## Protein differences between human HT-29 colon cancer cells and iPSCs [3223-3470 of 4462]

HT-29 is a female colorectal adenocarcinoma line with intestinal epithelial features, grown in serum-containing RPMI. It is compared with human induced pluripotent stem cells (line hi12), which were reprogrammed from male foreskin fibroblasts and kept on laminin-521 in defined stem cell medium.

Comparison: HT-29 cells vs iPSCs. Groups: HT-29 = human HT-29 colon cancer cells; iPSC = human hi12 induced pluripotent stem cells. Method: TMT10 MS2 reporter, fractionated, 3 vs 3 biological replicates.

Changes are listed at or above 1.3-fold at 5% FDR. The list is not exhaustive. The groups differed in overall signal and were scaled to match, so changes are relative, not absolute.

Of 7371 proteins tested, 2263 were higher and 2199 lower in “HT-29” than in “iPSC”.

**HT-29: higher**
LENG9 [Q96B70]: 1.6-fold, 3/3 agree; KRIT1 [O00522]: 1.6-fold, 3/3 agree; DYNC1LI2 [O43237]: 1.6-fold, 3/3 agree; MRPL53 [Q96EL3]: 1.6-fold, 3/3 agree; NF2 [P35240]: 1.6-fold, 3/3 agree; TRMT11 [Q7Z4G4]: 1.6-fold, 3/3 agree; NR2C2AP [Q86WQ0]: 1.5-fold, 3/3 agree; CWC25 [Q9NXE8]: 1.5-fold, 3/3 agree; SRPRB [Q9Y5M8]: 1.5-fold, 3/3 agree; AVL9 [Q8NBF6]: 1.5-fold, 3/3 agree; GABARAPL2 [P60520]: 1.5-fold, 3/3 agree; HADHB [P55084]: 1.5-fold, 3/3 agree; LETM1 [O95202]: 1.5-fold, 3/3 agree; KNL1 [Q8NG31]: 1.5-fold, 3/3 agree; ANKHD1 [Q8IWZ3]: 1.5-fold, 3/3 agree; ZFAND1 [Q8TCF1]: 1.5-fold, 3/3 agree; NFKB2 [Q00653]: 1.5-fold, 3/3 agree; PAK4 [O96013]: 1.5-fold, 3/3 agree; CRY1 [Q16526]: 1.5-fold, 3/3 agree; SMCHD1 [A6NHR9]: 1.5-fold, 3/3 agree; STRIP2 [Q9ULQ0]: 1.5-fold, 3/3 agree; CTSD [P07339]: 1.5-fold, 3/3 agree; UBA6 [A0AVT1]: 1.5-fold, 3/3 agree; EBNA1BP2 [Q99848]: 1.5-fold, 3/3 agree; MYO9A [B2RTY4]: 1.5-fold, 3/3 agree; ZFTRAF1 [P0DTL6]: 1.5-fold, 3/3 agree; PPP1R8 [Q12972]: 1.5-fold, 3/3 agree.
USP5 [P45974]: 1.5-fold, 3/3 agree; STK24 [Q9Y6E0]: 1.5-fold, 3/3 agree; MYO5C [Q9NQX4]: 1.5-fold, 3/3 agree; SLC41A3/SLC41A1/SLC41A2 [Q96GZ6]: 1.5-fold, 3/3 agree; MARVELD2 [Q8N4S9]: 1.5-fold, 3/3 agree; GSK3A [P49840]: 1.5-fold, 3/3 agree; BCAP29 [Q9UHQ4]: 1.5-fold, 3/3 agree; CYB5R4 [Q7L1T6]: 1.5-fold, 3/3 agree; COG7 [P83436]: 1.5-fold, 3/3 agree; MTA2 [O94776]: 1.5-fold, 3/3 agree; ENSA [O43768]: 1.5-fold, 3/3 agree; RPS6KB2 [Q9UBS0]: 1.5-fold, 3/3 agree; SUB1 [P53999]: 1.5-fold, 3/3 agree; EPHB4 [P54760]: 1.5-fold, 3/3 agree; PRKCZ [Q05513]: 1.5-fold, 3/3 agree; MRPL58 [Q14197]: 1.5-fold, 3/3 agree; JUND [P17535]: 1.5-fold, 3/3 agree; HDHD3 [Q9BSH5]: 1.5-fold, 3/3 agree; YTHDF1 [Q9BYJ9]: 1.5-fold, 3/3 agree; SAE1 [Q9UBE0]: 1.5-fold, 3/3 agree; BCL7A [Q4VC05]: 1.5-fold, 3/3 agree; USP20 [Q9Y2K6]: 1.5-fold, 3/3 agree; HDAC6 [Q9UBN7]: 1.5-fold, 3/3 agree; ARHGAP35 [Q9NRY4]: 1.5-fold, 3/3 agree; DTYMK [P23919]: 1.5-fold, 3/3 agree; NHLRC2 [Q8NBF2]: 1.5-fold, 3/3 agree; PCMT1 [P22061]: 1.5-fold, 3/3 agree.
ROGDI [Q9GZN7]: 1.5-fold, 3/3 agree; MSN [P26038]: 1.5-fold, 3/3 agree; FIGNL1 [Q6PIW4]: 1.5-fold, 3/3 agree; MMAA [Q8IVH4]: 1.5-fold, 3/3 agree; AP5Z1 [O43299]: 1.5-fold, 3/3 agree; UNK [Q9C0B0]: 1.5-fold, 3/3 agree; RCOR1 [Q9UKL0]: 1.5-fold, 3/3 agree; BTBD1 [Q9H0C5]: 1.5-fold, 3/3 agree; FAF1 [Q9UNN5]: 1.5-fold, 3/3 agree; PTBP3 [O95758]: 1.5-fold, 3/3 agree; CLSTN1 [O94985]: 1.5-fold, 3/3 agree; GLUD1 [P00367]: 1.5-fold, 3/3 agree; TMED3 [Q9Y3Q3]: 1.5-fold, 3/3 agree; CORO1C [Q9ULV4]: 1.5-fold, 3/3 agree; APLP2 [Q06481]: 1.5-fold, 3/3 agree; ATP2B3 [Q16720]: 1.5-fold, 3/3 agree; TAF4 [O00268]: 1.5-fold, 3/3 agree; ARFGAP3 [Q9NP61]: 1.5-fold, 3/3 agree; PIK3CB [P42338]: 1.5-fold, 3/3 agree; SLIRP [Q9GZT3]: 1.5-fold, 3/3 agree; GGA1 [Q9UJY5]: 1.5-fold, 3/3 agree; DCK [P27707]: 1.5-fold, 3/3 agree; MRPL1 [Q9BYD6]: 1.5-fold, 3/3 agree; PPP1R12C [Q9BZL4]: 1.5-fold, 3/3 agree; STK4 [Q13043]: 1.5-fold, 3/3 agree; ECSIT [Q9BQ95]: 1.5-fold, 3/3 agree; LAMTOR1 [Q6IAA8]: 1.5-fold, 3/3 agree.
IRF2BP1 [Q8IU81]: 1.5-fold, 3/3 agree; METAP1 [P53582]: 1.5-fold, 3/3 agree; MED10 [Q9BTT4]: 1.5-fold, 3/3 agree; C11orf68 [Q9H3H3]: 1.5-fold, 3/3 agree; REEP4 [Q9H6H4]: 1.5-fold, 3/3 agree; TUBGCP3 [Q96CW5]: 1.5-fold, 3/3 agree; TIMM10B [Q9Y5J6]: 1.5-fold, 3/3 agree; TRIM3 [O75382]: 1.5-fold, 3/3 agree; TPRKB [Q9Y3C4]: 1.5-fold, 3/3 agree; PSMB7 [Q99436]: 1.5-fold, 3/3 agree; A0A1W2PNV4 (Actin-related protein 2/3 complex subunit 1A): 1.5-fold, 3/3 agree; RRM1 [P23921]: 1.5-fold, 3/3 agree; ZNF608 [Q9ULD9]: 1.5-fold, 3/3 agree; ARHGAP12 [Q8IWW6]: 1.5-fold, 3/3 agree; TFG [Q92734]: 1.5-fold, 3/3 agree; ARPC3 [O15145]: 1.5-fold, 3/3 agree; PGM2 [Q96G03]: 1.5-fold, 3/3 agree; DENND11 [A4D1U4]: 1.5-fold, 3/3 agree; LBR [Q14739]: 1.5-fold, 3/3 agree; PREPL [Q4J6C6]: 1.5-fold, 3/3 agree; TRMU [O75648]: 1.5-fold, 3/3 agree; MCEE [Q96PE7]: 1.5-fold, 3/3 agree; MRPL27 [Q9P0M9]: 1.5-fold, 3/3 agree; ABRAXAS2 [Q15018]: 1.5-fold, 3/3 agree; PARP9 [Q8IXQ6]: 1.5-fold, 3/3 agree; ZNF432 [O94892]: 1.5-fold, 3/3 agree; CS [O75390]: 1.5-fold, 3/3 agree.
CWF19L1 [Q69YN2]: 1.5-fold, 3/3 agree; PEX11B [O96011]: 1.5-fold, 3/3 agree; FUNDC2 [Q9BWH2]: 1.5-fold, 3/3 agree; LZTS2 [Q9BRK4]: 1.5-fold, 3/3 agree; JAK1 [P23458]: 1.5-fold, 3/3 agree; TMED4 [Q7Z7H5]: 1.5-fold, 3/3 agree; MARF1 [Q9Y4F3]: 1.5-fold, 3/3 agree; RHPN2/RHPN2P1 [Q8IUC4]: 1.5-fold, 3/3 agree; NOP10 [Q9NPE3]: 1.5-fold, 3/3 agree; TIGAR [Q9NQ88]: 1.5-fold, 3/3 agree; MRPL2 [Q5T653]: 1.5-fold, 3/3 agree; SSR3 [Q9UNL2]: 1.5-fold, 3/3 agree; DDX46 [Q7L014]: 1.5-fold, 3/3 agree; CENPU [Q71F23]: 1.5-fold, 3/3 agree; NDUFAF1 [Q9Y375]: 1.5-fold, 3/3 agree; CDK6 [Q00534]: 1.5-fold, 3/3 agree.

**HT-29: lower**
SNRPF [P62306]: 1.5-fold, 3/3 agree; CWC22 [Q9HCG8]: 1.5-fold, 3/3 agree; PIGK [Q92643]: 1.5-fold, 3/3 agree; PIF1 [Q9H611]: 1.5-fold, 3/3 agree; NEK4 [P51957]: 1.5-fold, 3/3 agree; SET/SETSIP [Q01105]: 1.5-fold, 3/3 agree; NDUFA12 [Q9UI09]: 1.5-fold, 3/3 agree; DALRD3 [Q5D0E6]: 1.5-fold, 3/3 agree; FOXK2 [Q01167]: 1.5-fold, 3/3 agree; SINHCAF [Q9NP50]: 1.5-fold, 3/3 agree; ZC3HC1 [Q86WB0]: 1.5-fold, 3/3 agree; LRRC41 [Q15345]: 1.5-fold, 3/3 agree; SCAP [Q12770]: 1.5-fold, 3/3 agree; GNPDA1 [P46926]: 1.5-fold, 3/3 agree; PLEKHO2 [Q8TD55]: 1.5-fold, 3/3 agree; PGD [P52209]: 1.5-fold, 3/3 agree; MARK3 [P27448]: 1.5-fold, 3/3 agree; ANAPC1 [Q9H1A4]: 1.5-fold, 3/3 agree; KIAA1586 [Q9HCI6]: 1.5-fold, 3/3 agree.
HNRNPA0 [Q13151]: 1.5-fold, 3/3 agree; SLC30A9 [Q6PML9]: 1.5-fold, 3/3 agree; SLX9 [Q9NSI2]: 1.5-fold, 3/3 agree; PIK3C3 [Q8NEB9]: 1.5-fold, 3/3 agree; ACLY [P53396]: 1.5-fold, 3/3 agree; DDX49 [Q9Y6V7]: 1.5-fold, 3/3 agree; PDE6D [O43924]: 1.5-fold, 3/3 agree; GTF2H2C/GTF2H2 [Q6P1K8]: 1.5-fold, 3/3 agree; TCEAL2 [Q9H3H9]: 1.5-fold, 3/3 agree; SRBD1 [Q8N5C6]: 1.5-fold, 3/3 agree; TOP3B [O95985]: 1.5-fold, 3/3 agree; C1orf52 [Q8N6N3]: 1.5-fold, 3/3 agree; ATRN [O75882]: 1.5-fold, 3/3 agree; TSEN2 [Q8NCE0]: 1.5-fold, 3/3 agree; KIAA1671 [Q9BY89]: 1.5-fold, 3/3 agree; LIMD1 [Q9UGP4]: 1.5-fold, 3/3 agree; WDR6 [Q9NNW5]: 1.5-fold, 3/3 agree; SMPD4 [Q9NXE4]: 1.5-fold, 3/3 agree; HSPA4 [P34932]: 1.5-fold, 3/3 agree.
DNASE2 [O00115]: 1.5-fold, 3/3 agree; GCDH [Q92947]: 1.5-fold, 3/3 agree; SAR1A [Q9NR31]: 1.5-fold, 3/3 agree; MAP3K4 [Q9Y6R4]: 1.5-fold, 3/3 agree; BAK1 [Q16611]: 1.5-fold, 3/3 agree; MSTO1 [Q9BUK6]: 1.5-fold, 3/3 agree; CEP170 [Q5SW79]: 1.5-fold, 3/3 agree; CETN3 [O15182]: 1.5-fold, 3/3 agree; EGFL7 [Q9UHF1]: 1.5-fold, 3/3 agree; SPATS2L [Q9NUQ6]: 1.5-fold, 3/3 agree; PPP4R3A [Q6IN85]: 1.5-fold, 3/3 agree; DHX30 [Q7L2E3]: 1.5-fold, 3/3 agree; HYPK [Q9NX55]: 1.5-fold, 3/3 agree; INTS10 [Q9NVR2]: 1.5-fold, 3/3 agree; PHF3 [Q92576]: 1.5-fold, 3/3 agree; TRA2B [P62995]: 1.5-fold, 3/3 agree; SMG8 [Q8ND04]: 1.5-fold, 3/3 agree; TBCA [O75347]: 1.5-fold, 3/3 agree; NAP1L1 [P55209]: 1.5-fold, 3/3 agree.
DHX40 [Q8IX18]: 1.5-fold, 3/3 agree; DHX15 [O43143]: 1.5-fold, 3/3 agree; RAB32 [Q13637]: 1.5-fold, 3/3 agree; MARCKSL1 [P49006]: 1.5-fold, 3/3 agree; SMARCA4 [P51532]: 1.5-fold, 3/3 agree; MEAK7 [Q6P9B6]: 1.5-fold, 3/3 agree; COIL [P38432]: 1.5-fold, 3/3 agree; LIAT1 [Q6ZQX7]: 1.5-fold, 3/3 agree; LARS1 [Q9P2J5]: 1.5-fold, 3/3 agree; BCKDK [O14874]: 1.5-fold, 3/3 agree; SNX16 [P57768]: 1.5-fold, 3/3 agree; ATP6V0A2 [Q9Y487]: 1.5-fold, 3/3 agree; JADE2 [Q9NQC1]: 1.5-fold, 3/3 agree; CUL2 [Q13617]: 1.5-fold, 3/3 agree; LIX1L [Q8IVB5]: 1.5-fold, 3/3 agree; RBM45 [Q8IUH3]: 1.5-fold, 3/3 agree; UBE2E1 [P51965]: 1.5-fold, 3/3 agree; ARID4A [P29374]: 1.5-fold, 3/3 agree; TBL1X [O60907]: 1.5-fold, 3/3 agree.
HMG20B [Q9P0W2]: 1.5-fold, 3/3 agree; MFN1 [Q8IWA4]: 1.5-fold, 3/3 agree; SMARCA5 [O60264]: 1.5-fold, 3/3 agree; ICE2 [Q659A1]: 1.5-fold, 3/3 agree; RRAGC [Q9HB90]: 1.5-fold, 3/3 agree; GLCCI1 [Q86VQ1]: 1.5-fold, 3/3 agree; BRD4 [O60885]: 1.5-fold, 3/3 agree; METTL16 [Q86W50]: 1.5-fold, 3/3 agree; HNRNPH3 [P31942]: 1.5-fold, 3/3 agree; ARIH2 [O95376]: 1.5-fold, 3/3 agree; XPOT [O43592]: 1.5-fold, 3/3 agree; ARL14EP [Q8N8R7]: 1.5-fold, 3/3 agree; TM7SF2 [O76062]: 1.5-fold, 3/3 agree; DCTN5 [Q9BTE1]: 1.5-fold, 3/3 agree; NCKAP5L [Q9HCH0]: 1.5-fold, 3/3 agree; MATR3 [P43243]: 1.5-fold, 3/3 agree; RFC5 [P40937]: 1.5-fold, 3/3 agree; USP37 [Q86T82]: 1.5-fold, 3/3 agree; SLC43A2 [Q8N370]: 1.5-fold, 3/3 agree.
EIF2AK3 [Q9NZJ5]: 1.5-fold, 3/3 agree; TRMT5 [Q32P41]: 1.5-fold, 3/3 agree; CRYZL1 [O95825]: 1.5-fold, 3/3 agree; SH3BP5L [Q7L8J4]: 1.5-fold, 3/3 agree; GTF3C6 [Q969F1]: 1.5-fold, 3/3 agree; STRN3 [Q13033]: 1.5-fold, 3/3 agree; MEN1 [O00255]: 1.5-fold, 3/3 agree; STT3A [P46977]: 1.5-fold, 3/3 agree; INTS6 [Q9UL03]: 1.5-fold, 3/3 agree; CDC42BPB [Q9Y5S2]: 1.5-fold, 3/3 agree; LMAN2L [Q9H0V9]: 1.5-fold, 3/3 agree; SNRPD1 [P62314]: 1.5-fold, 3/3 agree; RPUSD2 [Q8IZ73]: 1.5-fold, 3/3 agree; LDB1 [Q86U70]: 1.5-fold, 3/3 agree; ERICH5 [Q6P6B1]: 1.5-fold, 3/3 agree; SNRPN [P63162]: 1.5-fold, 3/3 agree; STX6 [O43752]: 1.5-fold, 3/3 agree; STX18 [Q9P2W9]: 1.5-fold, 3/3 agree; TRABD [Q9H4I3]: 1.5-fold, 3/3 agree.
TTC27 [Q6P3X3]: 1.5-fold, 3/3 agree; HNRNPH1 [P31943]: 1.5-fold, 3/3 agree; RBFA [Q8N0V3]: 1.5-fold, 3/3 agree; NUDT1 [P36639]: 1.5-fold, 3/3 agree; ATXN7L3B [Q96GX2]: 1.5-fold, 3/3 agree; APC [P25054]: 1.5-fold, 3/3 agree; ST13/ST13P5 [P50502]: 1.5-fold, 3/3 agree; ORC3 [Q9UBD5]: 1.5-fold, 3/3 agree; NFE2L1 [Q14494]: 1.5-fold, 3/3 agree; INTS9 [Q9NV88]: 1.5-fold, 3/3 agree.